Hordeum vulgare A0A287GUR8 Cysteine synthase

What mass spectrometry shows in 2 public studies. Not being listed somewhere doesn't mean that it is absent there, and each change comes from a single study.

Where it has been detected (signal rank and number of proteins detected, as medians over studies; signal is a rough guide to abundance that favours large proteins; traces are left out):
• root tip | no. 430 of 3900 (1 study)
• shoot | no. 920 of 1800 (1 study)
• root | no. 1300 of 1900 (1 study)